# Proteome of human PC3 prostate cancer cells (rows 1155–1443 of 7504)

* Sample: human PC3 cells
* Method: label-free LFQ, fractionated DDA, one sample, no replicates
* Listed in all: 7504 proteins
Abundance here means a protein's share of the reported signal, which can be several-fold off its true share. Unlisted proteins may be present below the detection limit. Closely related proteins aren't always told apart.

gene,protein_name,abundance (ppm)
NUCB1,Nucleobindin-1,150
RRP1B,Ribosomal RNA processing protein 1 homolog B,150
DDX23,Probable ATP-dependent RNA helicase DDX23,150
SORD,Sorbitol dehydrogenase,150
TXLNA,Alpha-taxilin,150
RPL38,Large ribosomal subunit protein eL38,150
TMX3,Protein disulfide-isomerase TMX3,150
SMC2,Structural maintenance of chromosomes protein 2,150
IGLON5,IgLON family member 5,150
PPP2R2A,Serine/threonine-protein phosphatase 2A 55 kDa regulatory subunit B alpha isoform,150
COX6C,Cytochrome c oxidase subunit 6C,150
IDH3B,"Isocitrate dehydrogenase [NAD] subunit beta, mitochondrial",150
AGPS,"Alkyldihydroxyacetonephosphate synthase, peroxisomal",150
HIBADH,"3-hydroxyisobutyrate dehydrogenase, mitochondrial",150
GTPBP4,GTP-binding protein 4,150
SNX6,Sorting nexin-6,150
PSME3,Proteasome activator complex subunit 3,150
STXBP2,Syntaxin-binding protein 2,150
RAVER1,Ribonucleoprotein PTB-binding 1,150
EIF3K,Eukaryotic translation initiation factor 3 subunit K,150
STK26,Serine/threonine-protein kinase 26,150
IVD,"Isovaleryl-CoA dehydrogenase, mitochondrial",150
MSH6,DNA mismatch repair protein Msh6,150
RPL36,Large ribosomal subunit protein eL36,150
PTPN23,Tyrosine-protein phosphatase non-receptor type 23,150
POLR2B,DNA-directed RNA polymerase II subunit RPB2,150
XPOT,Exportin-T,150
G3BP2,Ras GTPase-activating protein-binding protein 2,150
CBX1,Chromobox protein homolog 1,150
NPLOC4,Nuclear protein localization protein 4 homolog,150
NOLC1,Nucleolar and coiled-body phosphoprotein 1,150
TBRG4,FAST kinase domain-containing protein 4,150
DENR,Density-regulated protein,150
SSR4,Translocon-associated protein subunit delta,150
CLGN,Calmegin,150
APOBEC3C,DNA dC->dU-editing enzyme APOBEC-3C,140
GALK1,Galactokinase,140
RRM1,Ribonucleoside-diphosphate reductase large subunit,140
OAT,"Ornithine aminotransferase, mitochondrial",140
CRKL,Crk-like protein,140
SRPRB,Signal recognition particle receptor subunit beta,140
MOGS,Mannosyl-oligosaccharide glucosidase,140
SUGT1,Protein SGT1 homolog,140
FUT8,"Alpha-(1,6)-fucosyltransferase",140
CNP,"2',3'-cyclic-nucleotide 3'-phosphodiesterase",140
CHMP4B,Charged multivesicular body protein 4b,140
COMT,Catechol O-methyltransferase,140
IGBP1,Immunoglobulin-binding protein 1,140
EIF3M,Eukaryotic translation initiation factor 3 subunit M,140
NANS,N-acetylneuraminate-9-phosphate synthase,140
RPS15,Small ribosomal subunit protein uS19,140
DNPEP,Aspartyl aminopeptidase,140
CBR3,Carbonyl reductase [NADPH] 3,140
CUL1,Cullin-1,140
GORASP2,Golgi reassembly-stacking protein 2,140
SUPV3L1,"ATP-dependent RNA helicase SUPV3L1, mitochondrial",140
UCHL3,Ubiquitin carboxyl-terminal hydrolase isozyme L3,140
ARPC4,Actin-related protein 2/3 complex subunit 4,140
MAGOH,Protein mago nashi homolog,140
AP1M1,AP-1 complex subunit mu-1,140
PAFAH1B1,Platelet-activating factor acetylhydrolase IB subunit beta,140
PNPLA6,Patatin-like phospholipase domain-containing protein 6,140
PSMD12,26S proteasome non-ATPase regulatory subunit 12,140
LPCAT1,Lysophosphatidylcholine acyltransferase 1,140
BTF3L4,Transcription factor BTF3 homolog 4,140
NT5C2,Cytosolic purine 5'-nucleotidase,140
COL6A2,Collagen alpha-2(VI) chain,140
GALNT2,Polypeptide N-acetylgalactosaminyltransferase 2,140
FAM50A,Protein FAM50A,140
NUP50,Nuclear pore complex protein Nup50,140
AP3B1,AP-3 complex subunit beta-1,140
EXD2,Exonuclease 3'-5' domain-containing protein 2,140
MYG1,MYG1 exonuclease,140
VAPB,Vesicle-associated membrane protein-associated protein B/C,140
NUDCD1,NudC domain-containing protein 1,140
MTA2,Metastasis-associated protein MTA2,140
ADIRF,Adipogenesis regulatory factor,140
ATP5MG,"ATP synthase F(0) complex subunit g, mitochondrial",140
PREP,Prolyl endopeptidase,140
UBTF,Nucleolar transcription factor 1,140
NUP210,Nuclear pore membrane glycoprotein 210,140
HECTD1,E3 ubiquitin-protein ligase HECTD1,140
KRR1,KRR1 small subunit processome component homolog,140
RAB3GAP1,Rab3 GTPase-activating protein catalytic subunit,140
SYNJ2BP,Synaptojanin-2-binding protein,140
PSMD10,26S proteasome non-ATPase regulatory subunit 10,140
CYB5B,Cytochrome b5 type B,140
TUBG1,Tubulin gamma-1 chain,140
AP3D1,AP-3 complex subunit delta-1,140
EIF1,Eukaryotic translation initiation factor 1,140
RTN3,Reticulon-3,140
PLP2,Proteolipid protein 2,130
RPS24,Small ribosomal subunit protein eS24,130
JPT2,Jupiter microtubule associated homolog 2,130
PSMD8,26S proteasome non-ATPase regulatory subunit 8,130
PRPF4,U4/U6 small nuclear ribonucleoprotein Prp4,130
SMARCA4,SWI/SNF-related matrix-associated actin-dependent regulator of chromatin subfamily A member 4,130
PODXL,Podocalyxin,130
LRBA,Lipopolysaccharide-responsive and beige-like anchor protein,130
CNN3,Calponin-3,130
EML4,Echinoderm microtubule-associated protein-like 4,130
RRP9,U3 small nucleolar RNA-interacting protein 2,130
SDF4,45 kDa calcium-binding protein,130
GNPNAT1,Glucosamine 6-phosphate N-acetyltransferase,130
UBE2K,Ubiquitin-conjugating enzyme E2 K,130
PACSIN2,Protein kinase C and casein kinase substrate in neurons protein 2,130
CSNK2B,Casein kinase II subunit beta,130
PABPN1,Polyadenylate-binding protein 2,130
GUK1,Guanylate kinase,130
BTF3,Transcription factor BTF3,130
DYNC1LI2,Cytoplasmic dynein 1 light intermediate chain 2,130
OGFR,OGFR protein,130
ANP32B,Acidic leucine-rich nuclear phosphoprotein 32 family member B,130
GBF1,Golgi-specific brefeldin A-resistance guanine nucleotide exchange factor 1,130
PPP1R12A,Protein phosphatase 1 regulatory subunit 12A,130
CPSF6,Cleavage and polyadenylation specificity factor subunit 6,130
CALD1,Caldesmon 1,130
LAMP1,Lysosome-associated membrane glycoprotein 1,130
GNB1,Guanine nucleotide-binding protein G(I)/G(S)/G(T) subunit beta-1,130
PDCD5,Programmed cell death protein 5,130
UTP20,Small subunit processome component 20 homolog,130
PGRMC2,Membrane-associated progesterone receptor component 2,130
BCLAF1,Bcl-2-associated transcription factor 1,130
SNRPD1,Small nuclear ribonucleoprotein Sm D1,130
EEF1E1,Eukaryotic translation elongation factor 1 epsilon-1,130
DIS3,Exosome complex exonuclease RRP44,130
BPNT1,"3'(2'),5'-bisphosphate nucleotidase 1",130
RRM2,Ribonucleoside-diphosphate reductase subunit M2,130
ITPA,Inosine triphosphate pyrophosphatase,130
OGT,UDP-N-acetylglucosamine--peptide N-acetylglucosaminyltransferase 110 kDa subunit,130
TBCD,Tubulin-specific chaperone D,130
NAA10,N-alpha-acetyltransferase 10,130
PPP3CA,Protein phosphatase 3 catalytic subunit alpha,130
CLUH,Clustered mitochondria protein homolog,130
GMPPB,Mannose-1-phosphate guanylyltransferase catalytic subunit beta,130
AK3,"GTP:AMP phosphotransferase AK3, mitochondrial",130
PLCG1,Phosphoinositide phospholipase C,130
CROCC,Rootletin,130
LYAR,Cell growth-regulating nucleolar protein,130
SNRPA,U1 small nuclear ribonucleoprotein A,130
NSDHL,"Sterol-4-alpha-carboxylate 3-dehydrogenase, decarboxylating",130
NUP107,Nuclear pore complex protein Nup107,130
UBAP2L,Ubiquitin-associated protein 2-like,130
FAM98B,Protein FAM98B,130
EIF4A2,Eukaryotic initiation factor 4A-II,130
SPR,Sepiapterin reductase,130
KRT10,"Keratin, type I cytoskeletal 10",130
ZNRD2,Protein ZNRD2,130
SNRPB2,U2 small nuclear ribonucleoprotein B'',130
PSMB4,Proteasome subunit beta type-4,130
TIMM13,Mitochondrial import inner membrane translocase subunit Tim13,130
PFDN1,Prefoldin subunit 1,130
NAA50,N-alpha-acetyltransferase 50,130
SEC61B,Protein transport protein Sec61 subunit beta,130
RANBP3,Ran-binding protein 3,130
BAZ1B,Tyrosine-protein kinase BAZ1B,130
GFM1,"Elongation factor G, mitochondrial",130
SNX1,Sorting nexin-1,130
ERGIC3,Endoplasmic reticulum-Golgi intermediate compartment protein 3,120
POLR1A,DNA-directed RNA polymerase I subunit RPA1,120
PGAM5,"Serine/threonine-protein phosphatase PGAM5, mitochondrial",120
EMC1,ER membrane protein complex subunit 1,120
DDX27,Probable ATP-dependent RNA helicase DDX27,120
KRT9,"Keratin, type I cytoskeletal 9",120
ATP1B3,Sodium/potassium-transporting ATPase subunit beta-3,120
VBP1,Prefoldin subunit 3,120
SYAP1,Synapse-associated protein 1,120
HERC4,Probable E3 ubiquitin-protein ligase HERC4,120
SUPT6H,Transcription elongation factor SPT6,120
SNRNP40,U5 small nuclear ribonucleoprotein 40 kDa protein,120
DCTPP1,dCTP pyrophosphatase 1,120
CD151,CD151 antigen,120
LIMA1,LIM domain and actin-binding protein 1,120
CCDC124,Coiled-coil domain-containing protein 124,120
PSMA2,Proteasome subunit alpha type-2,120
MTREX,Exosome RNA helicase MTR4,120
DNAJC7,DnaJ homolog subfamily C member 7,120
SEC63,Translocation protein SEC63 homolog,120
GRHPR,Glyoxylate reductase/hydroxypyruvate reductase,120
TPM4,Tropomyosin alpha-4 chain,120
SAMM50,Sorting and assembly machinery component 50 homolog,120
NCAPD2,Condensin complex subunit 1,120
SNX2,Sorting nexin-2,120
OAS3,2'-5'-oligoadenylate synthase 3,120
TBCB,Tubulin-folding cofactor B,120
ZFR,Zinc finger RNA-binding protein,120
EHD2,EH domain-containing protein 2,120
MAVS,Mitochondrial antiviral-signaling protein,120
PDS5B,Sister chromatid cohesion protein PDS5 homolog B,120
KIFBP,KIF-binding protein,120
MBNL1,Muscleblind-like protein 1,120
AHCYL1,S-adenosylhomocysteine hydrolase-like protein 1,120
PLOD3,Multifunctional procollagen lysine hydroxylase and glycosyltransferase LH3,120
CPT1A,"Carnitine O-palmitoyltransferase 1, liver isoform",120
ACOT1,Acyl-coenzyme A thioesterase 1,120
UROD,Uroporphyrinogen decarboxylase,120
SNX12,Sorting nexin-12,120
SELENBP1,Methanethiol oxidase,120
STUB1,E3 ubiquitin-protein ligase CHIP,120
ITGB6,Integrin beta-6,120
DOCK7,Dedicator of cytokinesis protein 7,120
MBOAT7,Membrane-bound acylglycerophosphatidylinositol O-acyltransferase MBOAT7,120
ZMPSTE24,CAAX prenyl protease 1 homolog,120
TBL3,Transducin beta-like protein 3,120
MAP2K2,Dual specificity mitogen-activated protein kinase kinase 2,120
PPP5C,Serine/threonine-protein phosphatase 5,120
ADISSP,Adipose-secreted signaling protein,120
SSR1,Translocon-associated protein subunit alpha,120
PDS5A,Sister chromatid cohesion protein PDS5 homolog A,120
HBS1L,HBS1-like protein,120
MT-CO2,Cytochrome c oxidase subunit 2,120
CNBP,CCHC-type zinc finger nucleic acid binding protein,120
PPM1A,Protein phosphatase 1A,120
EBNA1BP2,Probable rRNA-processing protein EBP2,120
THOP1,Thimet oligopeptidase,120
NUP153,Nuclear pore complex protein Nup153,120
PPP1R14B,Protein phosphatase 1 regulatory subunit 14B,120
TNS3,Tensin-3,120
NUP133,Nuclear pore complex protein Nup133,120
GLRX,Glutaredoxin-1,120
POLR2A,DNA-directed RNA polymerase II subunit RPB1,120
POLR2H,"DNA-directed RNA polymerases I, II, and III subunit RPABC3",120
TMOD3,Tropomodulin-3,120
HSD17B12,Very-long-chain 3-oxoacyl-CoA reductase,120
PES1,Pescadillo homolog,120
VASP,Vasodilator-stimulated phosphoprotein,120
ATP13A1,Endoplasmic reticulum transmembrane helix translocase,120
KIF4A,Chromosome-associated kinesin KIF4A,120
AHCTF1,Protein ELYS,120
MYCBP,c-Myc-binding protein,110
RPS10,Small ribosomal subunit protein eS10,110
FADS2,Acyl-CoA 6-desaturase,110
RAB3GAP2,Rab3 GTPase-activating protein non-catalytic subunit,110
SAE1,SUMO-activating enzyme subunit 1,110
U2SURP,U2 snRNP-associated SURP motif-containing protein,110
MCTS1,Malignant T-cell-amplified sequence 1,110
ETHE1,"Persulfide dioxygenase ETHE1, mitochondrial",110
ERGIC1,Endoplasmic reticulum-Golgi intermediate compartment protein 1,110
ABCF3,ATP-binding cassette sub-family F member 3,110
RAD23A,UV excision repair protein RAD23 homolog A,110
SYNGR2,Synaptogyrin-2,110
GPS1,COP9 signalosome complex subunit 1,110
NNT,"NAD(P) transhydrogenase, mitochondrial",110
EDC4,Enhancer of mRNA-decapping protein 4,110
PGM2,Phosphopentomutase,110
SGTA,Small glutamine-rich tetratricopeptide repeat-containing protein alpha,110
ALCAM,CD166 antigen,110
P3H1,Prolyl 3-hydroxylase 1,110
CDC42BPA,Serine/threonine-protein kinase MRCK alpha,110
PCNP,PEST proteolytic signal-containing nuclear protein,110
UBQLN1,Ubiquilin-1,110
TJP2,,110
TBL1XR1,F-box-like/WD repeat-containing protein TBL1XR1,110
YLPM1,YLP motif-containing protein 1,110
GMFB,Glia maturation factor beta,110
POFUT1,GDP-fucose protein O-fucosyltransferase 1,110
SF3B5,Splicing factor 3B subunit 5,110
FLOT1,Flotillin-1,110
METTL13,eEF1A lysine and N-terminal methyltransferase,110
TM9SF2,Transmembrane 9 superfamily member 2,110
USP15,Ubiquitin carboxyl-terminal hydrolase 15,110
CARHSP1,Calcium-regulated heat-stable protein 1,110
MAT2B,Methionine adenosyltransferase 2 subunit beta,110
PFN2,Profilin,110
CPSF1,Cleavage and polyadenylation specificity factor subunit 1,110
DDX19A,ATP-dependent RNA helicase DDX19A,110
SEPTIN10,Septin-10,110
RPA1,Replication protein A 70 kDa DNA-binding subunit,110
NIPSNAP2,Protein NipSnap homolog 2,110
GAA,Lysosomal alpha-glucosidase,110
VAMP8,Vesicle-associated membrane protein 8,110
DRG1,Developmentally-regulated GTP-binding protein 1,110
FKBP9,Peptidyl-prolyl cis-trans isomerase FKBP9,110
TRMT112,Multifunctional methyltransferase subunit TRM112-like protein,110
MSH2,DNA mismatch repair protein Msh2,110
ACOT9,"Acyl-coenzyme A thioesterase 9, mitochondrial",110
PDCD10,Programmed cell death protein 10,110
DDX18,ATP-dependent RNA helicase DDX18,110
DCPS,m7GpppX diphosphatase,110
NAXE,NAD(P)H-hydrate epimerase,110
PAIP1,Polyadenylate-binding protein-interacting protein 1,110
DKFZp686P17171,Uncharacterized protein DKFZp686P17171,110
SPTBN2,"Spectrin beta chain, non-erythrocytic 2",110
NUP85,Nuclear pore complex protein Nup85,110
PLAA,Phospholipase A-2-activating protein,110
DDX54,ATP-dependent RNA helicase DDX54,110
PMPCB,Mitochondrial-processing peptidase subunit beta,110
MVP,Major vault protein,110
PSPH,Phosphoserine phosphatase,110